## TMED7, Transmembrane emp24 domain-containing protein 7 in Homo sapiens (entries 1 to 260 of 780)

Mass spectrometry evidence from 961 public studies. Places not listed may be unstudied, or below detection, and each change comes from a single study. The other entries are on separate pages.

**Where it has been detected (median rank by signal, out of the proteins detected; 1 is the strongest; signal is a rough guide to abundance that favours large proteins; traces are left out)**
  IMR-90 cells — rank 51 of 7500 (1 study)
  patient-derived tumoroids — rank 160 of 6600 (1 study)
  bile duct — rank 190 of 4600 (1 study)
  sperm — rank 290 of 5000 (3 studies, 220 to 400)
  induced hepatocytes — rank 320 of 5900 (1 study)
  prostate cancer organoids — rank 390 of 7100 (1 study)
  jejunal enterocytes — rank 420 of 6200 (1 study)
  bone marrow plasma cells — rank 350 of 3900 (1 study)
  amniotic fluid cells — rank 300 of 2700 (1 study)
  TT cells — rank 520 of 8100 (1 study)
  HBLAK cells — rank 290 of 2400 (1 study)
  limbal epithelial stem cells — rank 380 of 4100 (1 study)
  CaOV3 cells — rank 420 of 5000 (1 study)
  OVSAHO cells — rank 420 of 5000 (1 study)
  jejunal enteroids — rank 530 of 6700 (1 study)
  PEO1 cells — rank 520 of 6300 (1 study)
  placenta barrier model — rank 560 of 7000 (1 study)
  dermal fibroblasts — rank 550 of 5700 (5 studies, 140 to 1800)
  anterior lens capsule — rank 540 of 5500 (1 study)
  LGG275 astrocytoma cells — rank 540 of 5300 (1 study)
  iPSC-derived cardioids — rank 510 of 4600 (1 study)
  aortic smooth muscle cells — rank 550 of 5300 (1 study)
  articular chondrocytes — rank 490 of 4000 (2 studies, 480 to 500)
  exocrine pancreas — rank 590 of 5800 (2 studies, 350 to 830)
  neuroblastoma cells — rank 220 of 800 (1 study)
  HPAF-II cells — rank 560 of 4900 (1 study)
  3D bone model — rank 460 of 3300 (1 study)
  Calu-3 cells (Homo sapiens with Severe acute respiratory syndrome coronavirus 2) — rank 690 of 7400 (3 studies, 570 to 2300)
  MCF7-TR cells — rank 470 of 3100 (1 study)
  pancreatic islets — rank 640 of 5800 (2 studies, 490 to 780)
  CuFi-5 cells — rank 510 of 3700 (1 study)
  mesenchymal stem cells — rank 500 of 3300 (3 studies, 320 to 3700)
  colorectal cancer organoids — rank 680 of 6200 (3 studies, 320 to 1600)
  JHOC-5 cells — rank 730 of 6900 (2 studies, 550 to 910)
  OV231 cells — rank 760 of 7200 (1 study)
  MOLM-13 cells — rank 740 of 6600 (2 studies, 470 to 1000)
  retina — rank 580 of 4100 (2 studies, 410 to 760)
  pancreas — rank 720 of 6200 (3 studies, 720 to 2400)
  Capan-2 cells — rank 650 of 4900 (1 study)
  glioma stem cells — rank 680 of 5300 (2 studies, 560 to 800)
  intestinal organoid monolayers (Homo sapiens with microbial community) — rank 740 of 6300 (1 study)
  SU.86.86 cells — rank 840 of 7900 (1 study)
  HPNE cells — rank 670 of 4900 (1 study)
  jejunal mucosa — rank 760 of 6400 (1 study)
  N/TERT-1 keratinocytes — rank 790 of 6900 (1 study)
  KM12SM cells — rank 780 of 6700 (1 study)
  differentiated neural progenitor cells — rank 740 of 5900 (1 study)
  adrenal gland — rank 760 of 6300 (3 studies, 750 to 2000)
  SUM159PT cells — rank 720 of 5500 (3 studies, 590 to 1000)
  KM12C cells — rank 800 of 6800 (1 study)
  NIH:OVCAR-3 cells — rank 710 of 4900 (1 study)
  HT-1080 cells — rank 820 of 6200 (4 studies, 660 to 1500)
  KCNR cells — rank 980 of 8700 (1 study)
  OVCAR-3 cells — rank 900 of 7300 (3 studies, 580 to 1300)
  thoracic aorta — rank 870 of 6800 (1 study)
  BJ fibroblasts — rank 530 of 2500 (1 study)
  U-87 MG cells — rank 920 of 7400 (3 studies, 700 to 1800)
  BE(2)-C cells — rank 930 of 7400 (1 study)
  metastatic pancreatic ductal adenocarcinoma tumor — rank 900 of 7000 (1 study)
  amnion — rank 500 of 2100 (1 study)
  KM12L4a cells — rank 810 of 5600 (1 study)
  IGROV1 cells — rank 780 of 5200 (1 study)
  Mast97 cells — rank 1000 of 8700 (1 study)
  hepatocyte spheroids — rank 610 of 3100 (2 studies, 600 to 630)
  breast tumor — rank 690 of 3900 (4 studies, 510 to 1400)
  cartilage chondrocytes — rank 610 of 3100 (1 study)
  pelvis bone marrow — rank 820 of 5500 (1 study)
  LS174T cells — rank 860 of 6000 (1 study)
  lung microvascular endothelial cells — rank 760 of 4600 (1 study)
  granulosa cells — rank 710 of 4000 (4 studies, 580 to 980)
  meningioma — rank 530 of 2100 (1 study)
  iPSC-derived neurons — rank 950 of 6900 (5 studies, 590 to 2000)
  bladder cancer cell lines — rank 800 of 4900 (1 study)
  head and neck squamous cell carcinoma tumor — rank 1100 of 9200 (1 study)
  Tig120 fibroblasts — rank 680 of 3500 (1 study)
  C3A cells — rank 680 of 3400 (1 study)
  pancreatic duct-like organoids — rank 840 of 5200 (2 studies, 360 to 1300)
  HL-60 cells — rank 630 of 2900 (2 studies, 350 to 920)
  iPSC-derived midbrain progenitor cells — rank 960 of 6700 (1 study)
  22Rv1 cells — rank 860 of 5100 (6 studies, 610 to 2800)
  SK-HEP-1 cells — rank 720 of 3600 (1 study)
  iPSC-derived astrocytes (Homo sapiens with JC polyomavirus) — rank 1000 of 7600 (1 study)
  WI-38 cells — rank 600 of 2500 (1 study)
  ES-2 cells — rank 840 of 4800 (1 study)
  semen — rank 510 of 1800 (1 study)
  meibomian gland carcinoma cells — rank 740 of 3800 (1 study)
  LS180 cells — rank 1300 of 11000 (1 study)
  MAST109 cells — rank 1100 of 8700 (1 study)
  prostate cancer cells — rank 1100 of 8400 (2 studies, 930 to 1300)
  cerebral organoids — rank 890 of 5400 (5 studies, 580 to 2700)
  myospheres — rank 610 of 2500 (1 study)
  HEK293T cells (Homo sapiens with Severe acute respiratory syndrome coronavirus 2) — rank 910 of 5200 (1 study)
  VM-Cub-1 cells — rank 620 of 2400 (1 study)
  DKFZ-BT66 cells — rank 960 of 5700 (1 study)
  ileum — rank 760 of 3500 (1 study)
  valve interstitial cells — rank 1100 of 7600 (1 study)
  monocyte-derived mature dendritic cells (Homo sapiens with Human alphaherpesvirus 1) — rank 800 of 3900 (1 study)
  vertebra bone marrow — rank 950 of 5400 (1 study)
  BT12 cells — rank 620 of 2400 (1 study)
  intracellular in epithelial cells (Pseudomonas aeruginosa with Homo sapiens) — rank 840 of 4200 (1 study)
  OE33 cells — rank 960 of 5500 (1 study)
  paraganglioma — rank 770 of 3500 (1 study)
  pancreatic neuroendocrine neoplasm — rank 1100 of 7000 (1 study)
  pericytes — rank 1100 of 6500 (1 study)
  primary hepatocytes — rank 930 of 4900 (3 studies, 480 to 1400)
  A549 cells (Homo sapiens with Influenza A virus) — rank 1200 of 8600 (3 studies, 770 to 2000)
  myotubes — rank 780 of 3500 (2 studies, 640 to 920)
  colon cancer cells — rank 1000 of 6100 (1 study)
  SK-MEL-28 cells — rank 1100 of 7000 (2 studies, 990 to 1200)
  rectal cancer — rank 850 of 4000 (1 study)
  Ewing sarcoma cells — rank 1200 of 7300 (1 study)
  pheochromocytoma cells — rank 820 of 3600 (1 study)
  fibroblasts — rank 930 of 4700 (3 studies, 850 to 1400)
  mature monocyte-derived dendritic cells (Homo sapiens with human herpesvirus 2) — rank 840 of 3800 (1 study)
  monocyte-derived mature dendritic cells — rank 860 of 3900 (1 study)
  liver spheroids — rank 840 of 3700 (2 studies, 630 to 1000)
  mature monocyte-derived dendritic cells (Homo sapiens with human herpesvirus 1) — rank 850 of 3800 (1 study)
  iPSC-derived microglia — rank 1100 of 6500 (3 studies, 990 to 3400)
  red blood cells — rank 320 of 550 (1 study)
  bronchial epithelial cells — rank 840 of 3700 (1 study)
  MelJuSo cells — rank 990 of 5000 (2 studies, 790 to 1200)
  Flp-In T-REx 293 cells — rank 1300 of 8300 (1 study)
  pancreatic β-like cell spheroids — rank 680 of 2400 (1 study)
  brain organoids (Homo sapiens with Oropouche virus) — rank 1000 of 5200 (1 study)
  platelets — rank 830 of 3500 (4 studies, 510 to 1100)
  COR-L24 cells — rank 1300 of 8500 (1 study)
  cardiac fibroblasts — rank 790 of 3200 (2 studies, 590 to 990)
  HepG2 cells — rank 1200 of 7000 (16 studies, middle half 990 to 1500)
  liver — rank 960 of 4700 (14 studies, middle half 850 to 1300)
  mature monocyte-derived dendritic cells — rank 870 of 3800 (1 study)
  macrophages — rank 880 of 3900 (1 study)
  Huh7 cells (Homo sapiens with MERS coronavirus) — rank 1200 of 6900 (1 study)
  KM12 cells — rank 1100 of 5500 (2 studies, 840 to 1300)
  PNT1A cells — rank 1000 of 5300 (1 study)
  blood — rank 830 of 3400 (1 study)
  PSN1 cells — rank 1400 of 8900 (1 study)
  low-grade serous ovarian cancer cells — rank 840 of 3400 (1 study)
  skull bone marrow — rank 950 of 4300 (1 study)
  liver microtissues — rank 520 of 1300 (1 study)
  143B cells — rank 970 of 4500 (1 study)
  1321N1 cells — rank 1500 of 11000 (1 study)
  LNCaP cells — rank 990 of 4700 (4 studies, 720 to 1600)
  colon mucosa — rank 980 of 4600 (2 studies, 890 to 1100)
  exocrine pancreas parenchyma — rank 1100 of 5900 (1 study)
  iPSC-derived endothelial cells — rank 1200 of 6700 (1 study)
  thrombus — rank 610 of 1800 (2 studies, 480 to 740)
  SiHa cells (Homo sapiens with Human papillomavirus type 16) — rank 920 of 3900 (1 study)
  monocyte-derived macrophages — rank 960 of 4300 (7 studies, 530 to 1600)
  Caco-2 cells — rank 1100 of 5700 (4 studies, 570 to 3100)
  HepaRG cells — rank 690 of 2200 (3 studies, 690 to 1200)
  LN-229 cells — rank 790 of 2900 (1 study)
  monocyte-derived mature dendritic cells (Homo sapiens with Human alphaherpesvirus 2) — rank 920 of 3900 (1 study)
  differentiated neurons — rank 840 of 3200 (1 study)
  SK-OV-3 cells — rank 980 of 4400 (4 studies, 680 to 2500)
  stratum corneum — rank 880 of 3500 (1 study)
  A549-ACE2 cells (Homo sapiens with Severe acute respiratory syndrome coronavirus 2) — rank 1200 of 6300 (1 study)
  HFF-1 cells — rank 1200 of 6500 (2 studies, 770 to 1600)
  HMEC-1 cells — rank 870 of 3300 (1 study)
  NCI-H2030 cells — rank 1100 of 5000 (1 study)
  skin fibroblasts — rank 900 of 3500 (5 studies, 390 to 2800)
  A549 cells — rank 1200 of 6200 (22 studies, middle half 860 to 1600)
  induced neurons — rank 1100 of 5400 (4 studies, 570 to 1700)
  A549-ACE2 cells — rank 1200 of 6300 (1 study)
  KGN cells — rank 970 of 4100 (3 studies, 950 to 1300)
  monocytes (Homo sapiens with Zika virus) — rank 820 of 2800 (1 study)
  iPSC-derived cortical neurons — rank 1100 of 5500 (2 studies, 930 to 1400)
  T47D cells — rank 1100 of 4700 (4 studies, 670 to 1400)
  H441 cells — rank 1400 of 7600 (3 studies, 190 to 1900)
  C-28/I2 cells — rank 960 of 3800 (1 study)
  colon — rank 1000 of 4300 (6 studies, 520 to 1600)
  glioblastoma stem cells — rank 850 of 2900 (2 studies, 750 to 940)
  myoblasts (Homo sapiens with Zika virus) — rank 900 of 3300 (1 study)
  bone marrow stromal cells — rank 620 of 1600 (1 study)
  D283 Med cells — rank 1600 of 9600 (1 study)
  colorectal tumor — rank 1100 of 5100 (4 studies, 950 to 1400)
  OECM-1 cells — rank 1300 of 6700 (1 study)
  ACH-3P cells — rank 820 of 2600 (1 study)
  SH-SY5Y cells — rank 1400 of 8000 (10 studies, middle half 1400 to 1700)
  293T cells (Homo sapiens with Severe acute respiratory syndrome coronavirus 2) — rank 1400 of 7600 (1 study)
  Ishikawa cells — rank 1400 of 6800 (1 study)
  lymph node — rank 740 of 2000 (1 study)
  THP-1 macrophages — rank 1000 of 4000 (8 studies, middle half 930 to 1300)
  KURAMOCHI cells — rank 1200 of 5100 (1 study)
  SW480 cells — rank 1400 of 6700 (6 studies, 980 to 2300)
  293T cells — rank 1200 of 5400 (2 studies, 1000 to 1400)
  HT-29 cells — rank 1500 of 8300 (4 studies, 1200 to 3200)
  bone marrow leukemic blasts — rank 780 of 2200 (1 study)
  U251 cells — rank 1300 of 5700 (2 studies, 790 to 1700)
  OV81.2 cells — rank 1400 of 7200 (1 study)
  DLD-1 cells — rank 1300 of 5600 (6 studies, 780 to 2000)
  iPSC-derived astrocytes — rank 1400 of 6900 (3 studies, 1200 to 2200)
  myocardium — rank 900 of 2800 (1 study)
  MV4-11 cells — rank 1500 of 8100 (2 studies, 1300 to 1800)
  KYSE-270 cells — rank 1500 of 8300 (1 study)
  skin — rank 930 of 3000 (7 studies, 320 to 1600)
  dentate gyrus — rank 1200 of 4900 (1 study)
  N/TERT keratinocytes — rank 1200 of 4700 (1 study)
  pericytes (Homo sapiens with Human immunodeficiency virus 1 with Severe acute respiratory syndrome coronavirus 2) — rank 1400 of 6500 (1 study)
  EBC-1 cells — rank 1400 of 7100 (1 study)
  LX-2 cells — rank 1500 of 7300 (2 studies, 1400 to 1500)
  decidua — rank 750 of 1900 (1 study)
  thyroid gland — rank 1100 of 4100 (2 studies, 960 to 1300)
  MIA PaCa-2 cells — rank 1300 of 5600 (8 studies, middle half 1100 to 2300)
  esophagus — rank 1000 of 3400 (5 studies, 370 to 2300)
  umbilical vein endothelial cells — rank 1300 of 5400 (5 studies, 380 to 1700)
  pelvis — rank 1300 of 5400 (1 study)
  stem cell-derived cardiomyocyte aggregates — rank 1100 of 4000 (1 study)
  1411H cells — rank 810 of 2100 (1 study)
  tumor-associated macrophages — rank 1200 of 4700 (2 studies, 830 to 1600)
  midbrain organoids — rank 1200 of 4400 (2 studies, 840 to 1500)
  GAMG cells — rank 1500 of 7400 (1 study)
  alveolar type 2 epithelial cells — rank 900 of 2600 (1 study)
  appendix — rank 800 of 2000 (1 study)
  placental villi (Homo sapiens with Zika virus) — rank 1000 of 3200 (1 study)
  induced pluripotent stem cells — rank 1500 of 6700 (14 studies, middle half 1100 to 2200)
  pluripotent stem cells — rank 1300 of 5600 (1 study)
  BEAS-2B cells — rank 1300 of 5100 (2 studies, 1100 to 1500)
  BxPC-3 cells — rank 1000 of 3400 (2 studies)
  EGI-1 cells — rank 1400 of 5800 (1 study)
  Huh7 cells — rank 1500 of 7300 (10 studies, middle half 1100 to 1700)
  iris — rank 950 of 2800 (1 study)
  ovary — rank 1100 of 3600 (2 studies, 980 to 1200)
  kidney cortex — rank 1400 of 6200 (1 study)
  BT-20 cells — rank 1600 of 8100 (1 study)
  HCT116 cells — rank 1400 of 5800 (21 studies, middle half 1100 to 1800)
  astrocytes (Homo sapiens with Human immunodeficiency virus 1 with Severe acute respiratory syndrome coronavirus 2) — rank 1400 of 5600 (1 study)
  mammary xenograft tumor (Homo sapiens with Mus musculus) — rank 1600 of 8100 (1 study)
  BJ-5ta cells — rank 1500 of 6400 (1 study)
  H1944 cells — rank 940 of 2700 (1 study)
  MKL-1 cells (Homo sapiens with Merkel cell polyomavirus) — rank 1100 of 3900 (1 study)
  Caco-2 cells (Homo sapiens with Severe acute respiratory syndrome coronavirus 2) — rank 1300 of 5200 (3 studies, 980 to 2400)
  cardiac endothelial cells — rank 1700 of 8400 (1 study)
  OMM2.3 cells — rank 1100 of 3300 (1 study)
  UPMM3 cells — rank 1000 of 3200 (1 study)
  HUVEC — rank 1500 of 6500 (5 studies, 1100 to 2200)
  SF188 cells — rank 970 of 2800 (1 study)
  HLE-B3 cells — rank 1300 of 4600 (1 study)
  blood platelets — rank 940 of 2600 (4 studies, 720 to 1300)
  MCF7 and T47D cells — rank 1600 of 7400 (1 study)
  HepAD38 cells — rank 1200 of 4400 (1 study)
  MRC-5 cells — rank 670 of 1300 (1 study)
  skin tumor — rank 1500 of 6500 (1 study)
  ovarian tumor — rank 1800 of 8900 (1 study)
  astrocytes — rank 1400 of 5600 (1 study)
  coronary artery endothelial cells — rank 1200 of 3900 (4 studies, 1100 to 1900)
  seminal plasma — rank 530 of 780 (1 study)
  BT40 cells — rank 1300 of 4600 (1 study)
  neurons — rank 1400 of 5800 (1 study)
  lung — rank 1100 of 3400 (5 studies, 710 to 1700)
  craniopharyngioma — rank 1200 of 3600 (1 study)
  olfactory mucosa — rank 1100 of 3300 (1 study)
  SCC61 cells — rank 1100 of 3300 (1 study)
  coronary artery smooth muscle cells — rank 1200 of 3600 (2 studies, 1000 to 1300)
  right atrial appendage — rank 1200 of 3900 (1 study)
  skeletal muscle myotubes — rank 1100 of 3400 (2 studies, 1100 to 1200)
  brainstem organoids — rank 1100 of 3000 (1 study)
  RT-112 cells — rank 990 of 2600 (2 studies, 600 to 1400)
  trophectoderm stem cells — rank 1100 of 3000 (1 study)
  thyroid — rank 880 of 2000 (2 studies, 860 to 900)
  bronchoalveolar lavage fluid — rank 1300 of 4600 (1 study)